== Timm21, Mitochondrial import inner membrane translocase subunit Tim21 in Mesocricetus auratus ==

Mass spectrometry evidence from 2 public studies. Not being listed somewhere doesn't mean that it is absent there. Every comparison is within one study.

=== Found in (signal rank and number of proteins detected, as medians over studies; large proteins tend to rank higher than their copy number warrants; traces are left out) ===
BHK-21 cells: no. 2000 of 7000 (1 study)
inferior colliculus: no. 2300 of 5000 (1 study)

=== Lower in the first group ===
4 °C cold exposure vs 37 °C [hamster BHK-21 fibroblast cells]: 1.4× (n=4)